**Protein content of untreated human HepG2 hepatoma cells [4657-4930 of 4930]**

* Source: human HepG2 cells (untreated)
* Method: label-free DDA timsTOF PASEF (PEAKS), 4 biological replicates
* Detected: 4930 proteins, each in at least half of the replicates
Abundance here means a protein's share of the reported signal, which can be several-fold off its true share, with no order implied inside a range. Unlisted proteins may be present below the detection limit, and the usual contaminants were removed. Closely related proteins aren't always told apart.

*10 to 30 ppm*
Gene name	Protein
ADIPOR1	Adiponectin receptor protein 1
AMACR	Alpha-methylacyl-CoA racemase
ANK3	Ankyrin-3
ANKRD40	Ankyrin repeat domain-containing protein 40
ARPC5L	Actin-related protein 2/3 complex subunit 5-like protein
ASXL2	Putative Polycomb group protein ASXL2
ATP5MK	ATP synthase F(0) complex subunit k, mitochondrial
ATP6V0A2	V-type proton ATPase 116 kDa subunit a 2
BAG4	BAG family molecular chaperone regulator 4
BLOC1S5	Biogenesis of lysosome-related organelles complex 1 subunit 5
BPHL	Serine hydrolase BPHL
BRD9	Bromodomain-containing protein 9
BST2	Bone marrow stromal antigen 2
CDKN2AIPNL	CDKN2AIP N-terminal-like protein
CERS4	Ceramide synthase 4
CHFR	E3 ubiquitin-protein ligase CHFR
CHPF	Chondroitin sulfate synthase 2
COMMD3	COMM domain-containing protein 3
CORO2A	Coronin-2A
CTTNBP2NL	CTTNBP2 N-terminal-like protein
DCUN1D5	DCN1-like protein 5
DGKK	Diacylglycerol kinase kappa
DLGAP4	Disks large-associated protein 4
DNAJB4	DnaJ homolog subfamily B member 4
EFHD1	EF-hand domain-containing protein D1
EPN2	Epsin-2
EPOP	Elongin BC and Polycomb repressive complex 2-associated protein
FAM114A2	Protein FAM114A2
FBXO10	F-box only protein 10
FCHSD2	F-BAR and double SH3 domains protein 2
FIBP	Acidic fibroblast growth factor intracellular-binding protein
FPGS	Folylpolyglutamate synthase, mitochondrial
GNAI1	Guanine nucleotide-binding protein G(i) subunit alpha-1
GSDMA	Gasdermin-A
GSTZ1	Maleylacetoacetate isomerase
HSP90AB3P	Putative heat shock protein HSP 90-beta-3
HYDIN	Hydrocephalus-inducing protein homolog
IFT74	Intraflagellar transport protein 74 homolog
ING5	Inhibitor of growth protein 5
ISCU	Iron-sulfur cluster assembly enzyme ISCU
JMJD1C	Probable JmjC domain-containing histone demethylation protein 2C
KDM5C	Lysine-specific demethylase 5C
KDM6A	Lysine-specific demethylase 6A
KIF2B	Kinesin-like protein KIF2B
KIF3A	Kinesin-like protein KIF3A
KRT7	Keratin, type II cytoskeletal 7
LGALS8	Galectin-8
LZTS1	Leucine zipper putative tumor suppressor 1
MPHOSPH6	M-phase phosphoprotein 6
MYCBP2	E3 ubiquitin-protein ligase MYCBP2
MYL6B	Myosin light chain 6B
NEDD4	E3 ubiquitin-protein ligase NEDD4
NHEJ1	Non-homologous end-joining factor 1
NSD3	Histone-lysine N-methyltransferase NSD3
NT5C2	Cytosolic purine 5'-nucleotidase
OFD1	Centriole and centriolar satellite protein OFD1
OTUD4	OTU domain-containing protein 4
PATZ1	POZ-, AT hook-, and zinc finger-containing protein 1
PHC3	Polyhomeotic-like protein 3
PIK3C3	Phosphatidylinositol 3-kinase catalytic subunit type 3
PLD2	Phospholipase D2
PLXNB1	Plexin-B1
PMF1	Polyamine-modulated factor 1
POMP	Proteasome maturation protein
PPFIA4	Liprin-alpha-4
PPM1B	Protein phosphatase 1B
PRKRIP1	PRKR-interacting protein 1
PRPS2	Ribose-phosphate pyrophosphokinase 2
RAP1A	Ras-related protein Rap-1A
RNF121	E3 ubiquitin ligase RNF121
RTN3	Reticulon-3
RXRA	Retinoic acid receptor RXR-alpha
SHANK2	SH3 and multiple ankyrin repeat domains protein 2
SKP2	S-phase kinase-associated protein 2
SULT1A2	Sulfotransferase 1A2
TAOK2	Serine/threonine-protein kinase TAO2
TDP1	Tyrosyl-DNA phosphodiesterase 1
TMEM131	Transmembrane protein 131
TMLHE	Trimethyllysine dioxygenase, mitochondrial
TMTC3	Protein O-mannosyl-transferase TMTC3
TMUB2	Transmembrane and ubiquitin-like domain-containing protein 2
TUT1	Speckle targeted PIP5K1A-regulated poly(A) polymerase
USP22	Ubiquitin carboxyl-terminal hydrolase 22
VPS36	Vacuolar protein-sorting-associated protein 36
WDFY2	WD repeat and FYVE domain-containing protein 2
WDR89	WD repeat-containing protein 89
XPO6	Exportin-6
XRN1	5'-3' exoribonuclease 1
ZMIZ1	Zinc finger MIZ domain-containing protein 1

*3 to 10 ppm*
Symbol	Description
ABHD6	Monoacylglycerol lipase ABHD6
ABI2	Abl interactor 2
ABITRAM	Protein Abitram
ADCY6	Adenylate cyclase type 6
AGO1	Protein argonaute-1
AGO2	Protein argonaute-2
AGO4	Protein argonaute-4
AKR1C4	Aldo-keto reductase family 1 member C4
ANKRD11	Ankyrin repeat domain-containing protein 11
AP2S1	AP-2 complex subunit sigma
APOBEC3C	DNA dC->dU-editing enzyme APOBEC-3C
ARHGEF6	Rho guanine nucleotide exchange factor 6
ARL8A	ADP-ribosylation factor-like protein 8A
ATG2A	Autophagy-related protein 2 homolog A
AUH	Methylglutaconyl-CoA hydratase, mitochondrial
AXIN1	Axin-1
BAG1	BAG family molecular chaperone regulator 1
BRMS1L	Breast cancer metastasis-suppressor 1-like protein
CA13	Carbonic anhydrase 13
CACUL1	CDK2-associated and cullin domain-containing protein 1
CAMK2G	Calcium/calmodulin-dependent protein kinase type II subunit gamma
CASP3	Caspase-3
CCDC127	Coiled-coil domain-containing protein 127
CCNY	Cyclin-Y
CDKN1B	Cyclin-dependent kinase inhibitor 1B
CES1P1	Putative inactive carboxylesterase 4
CHURC1	Protein Churchill
CKAP2L	Cytoskeleton-associated protein 2-like
CKMT2	Creatine kinase S-type, mitochondrial
CMBL	Carboxymethylenebutenolidase homolog
COBL	Protein cordon-bleu
COG6	Conserved oligomeric Golgi complex subunit 6
CRACD	Capping protein-inhibiting regulator of actin dynamics
CRLF3	Cytokine receptor-like factor 3
CTNNBIP1	Beta-catenin-interacting protein 1
CYP4F11	Cytochrome P450 4F11
CYP4F3	Cytochrome P450 4F3
DBI	Acyl-CoA-binding protein
DERPC	Decreased expression in renal and prostate cancer protein
DHX35	Probable ATP-dependent RNA helicase DHX35
DIP2C	Disco-interacting protein 2 homolog C
DNAH1	Dynein axonemal heavy chain 1
DNAJB2	DnaJ homolog subfamily B member 2
DNAJC25	DnaJ homolog subfamily C member 25
DNM1	Dynamin-1
DYNLT2	Dynein light chain Tctex-type protein 2
EEF1A2	Elongation factor 1-alpha 2
ELP2	Elongator complex protein 2
EPHB3	Ephrin type-B receptor 3
ERBB3	Receptor tyrosine-protein kinase erbB-3
EXOC5	Exocyst complex component 5
FAM118A	Protein FAM118A
FAM210B	Protein FAM210B, mitochondrial
FAM27D1	Protein FAM27D1
FAM32A	Protein FAM32A
FBLN1	Fibulin-1
FBXL20	F-box/LRR-repeat protein 20
FBXW8	F-box/WD repeat-containing protein 8
FCSK	L-fucose kinase
FKBP7	Peptidyl-prolyl cis-trans isomerase FKBP7
FRA10AC1	Protein FRA10AC1
FRYL	Protein furry homolog-like
GFAP	Glial fibrillary acidic protein
GGA1	ADP-ribosylation factor-binding protein GGA1
GIPC3	PDZ domain-containing protein GIPC3
GLMN	Glomulin
GSTA3	Glutathione S-transferase A3
HDAC3	Histone deacetylase 3
HDAC4	Histone deacetylase 4
HMCES	Abasic site processing protein HMCES
HNRNPA1L2	Heterogeneous nuclear ribonucleoprotein A1-like 2
HSP90AB2P	Putative heat shock protein HSP 90-beta 2
IMPDH1	Inosine-5'-monophosphate dehydrogenase 1
INTS12	Integrator complex subunit 12
INTS5	Integrator complex subunit 5
IPO8	Importin-8
KAT6B	Histone acetyltransferase KAT6B
KBTBD7	Kelch repeat and BTB domain-containing protein 7
KDM5A	Lysine-specific demethylase 5A
KIF13A	Kinesin-like protein KIF13A
KIFC3	Kinesin-like protein KIFC3
KLHDC4	Kelch domain-containing protein 4
LARP1B	La-related protein 1B
LCP1	Plastin-2
LPCAT2	Lysophosphatidylcholine acyltransferase 2
LRRC8A	Volume-regulated anion channel subunit LRRC8A
LYRM4	LYR motif-containing protein 4
MCEE	Methylmalonyl-CoA epimerase, mitochondrial
MED23	Mediator of RNA polymerase II transcription subunit 23
METAP1D	Methionine aminopeptidase 1D, mitochondrial
MIB1	E3 ubiquitin-protein ligase MIB1
MIXL1	Homeobox protein MIXL1
MPP7	MAGUK p55 subfamily member 7
MRS2	Magnesium transporter MRS2 homolog, mitochondrial
MTG2	Mitochondrial ribosome-associated GTPase 2
MTRF1L	Peptide chain release factor 1-like, mitochondrial
MYH6	Myosin-6
NCOA4	Nuclear receptor coactivator 4
NDEL1	Nuclear distribution protein nudE-like 1
NDUFAF1	Complex I intermediate-associated protein 30, mitochondrial
NEPRO	Nucleolus and neural progenitor protein
NFKBIL1	NF-kappa-B inhibitor-like protein 1
NINJ1	Ninjurin-1
NKIRAS2	NF-kappa-B inhibitor-interacting Ras-like protein 2
NME2P1	Putative nucleoside diphosphate kinase
NOL4	Nucleolar protein 4
NOL4L	Nucleolar protein 4-like
NRAS	GTPase NRas
NSUN4	5-cytosine rRNA methyltransferase NSUN4
PABPC1L2A	Polyadenylate-binding protein 1-like 2
PANK1	Pantothenate kinase 1
PARP2	Poly [ADP-ribose] polymerase 2
PCBP3	Poly(rC)-binding protein 3
PCYT1B	Choline-phosphate cytidylyltransferase B
PDCD10	Programmed cell death protein 10
PDZD8	PDZ domain-containing protein 8
PHKA2	Phosphorylase b kinase regulatory subunit alpha, liver isoform
PHOX2B	Paired mesoderm homeobox protein 2B
PLS1	Plastin-1
POLR3H	DNA-directed RNA polymerase III subunit RPC8
POTEKP	Putative beta-actin-like protein 3
PPIH	Peptidyl-prolyl cis-trans isomerase H
PPP1R2B	Protein phosphatase inhibitor 2 family member B
PPP2R5A	Serine/threonine-protein phosphatase 2A 56 kDa regulatory subunit alpha isoform
PPP3CB	Serine/threonine-protein phosphatase 2B catalytic subunit beta isoform
PRC1	Protein regulator of cytokinesis 1
PREPL	Prolyl endopeptidase-like
PRPH	Peripherin
PTDSS1	Phosphatidylserine synthase 1
PTPRM	Receptor-type tyrosine-protein phosphatase mu
QSER1	Glutamine and serine-rich protein 1
RAB4A	Ras-related protein Rab-4A
RAB4B	Ras-related protein Rab-4B
RAB9A	Ras-related protein Rab-9A
RAD9A	Cell cycle checkpoint control protein RAD9A
RASAL2	Ras GTPase-activating protein nGAP
RGPD5	RANBP2-like and GRIP domain-containing protein 5/6
RGPD8	RANBP2-like and GRIP domain-containing protein 8
RHOF	Rho-related GTP-binding protein RhoF
RICTOR	Rapamycin-insensitive companion of mTOR
RINL	Ras and Rab interactor-like protein
RNASEH1	Ribonuclease H1
RNASEH2B	Ribonuclease H2 subunit B
RNASET2	Ribonuclease T2
RNF25	E3 ubiquitin-protein ligase RNF25
RPUSD4	Pseudouridylate synthase RPUSD4, mitochondrial
RRAS	Ras-related protein R-Ras
S100A1	Protein S100-A1
S100A16	Protein S100-A16
SDE2	Splicing regulator SDE2
SDHAF2	Succinate dehydrogenase assembly factor 2, mitochondrial
SELENOS	Selenoprotein S
SNRNP48	U11/U12 small nuclear ribonucleoprotein 48 kDa protein
SORBS2	Sorbin and SH3 domain-containing protein 2
SRSF12	Serine/arginine-rich splicing factor 12
SRSF4	Serine/arginine-rich splicing factor 4
STK10	Serine/threonine-protein kinase 10
STK38	Serine/threonine-protein kinase 38
STK39	STE20/SPS1-related proline-alanine-rich protein kinase
SUMO3	Small ubiquitin-related modifier 3
TAF9B	Transcription initiation factor TFIID subunit 9B
TAP2	Antigen peptide transporter 2
TFDP1	Transcription factor Dp-1
TIPIN	TIMELESS-interacting protein
TMT1B	Thiol S-methyltransferase TMT1B
TNFRSF10D	Tumor necrosis factor receptor superfamily member 10D
TOM1L2	TOM1-like protein 2
TOX3	TOX high mobility group box family member 3
TSC22D2	TSC22 domain family protein 2
TYSND1	Peroxisomal leader peptide-processing protease
UGT2B7	UDP-glucuronosyltransferase 2B7
UQCC6	Ubiquinol-cytochrome c reductase complex assembly factor 6
USP4	Ubiquitin carboxyl-terminal hydrolase 4
WDR37	WD repeat-containing protein 37
XXYLT1	Xyloside xylosyltransferase 1
ZC3H11B	Zinc finger CCCH domain-containing protein 11B
ZC3H7B	Zinc finger CCCH domain-containing protein 7B
ZFAND5	AN1-type zinc finger protein 5
ZFP62	Zinc finger protein 62 homolog
ZKSCAN8	Zinc finger protein with KRAB and SCAN domains 8
ZNF280C	Zinc finger protein 280C
ZNF468	Zinc finger protein 468
ZNF511	Zinc finger protein 511
ZNF579	Zinc finger protein 579
ZNF703	Zinc finger protein 703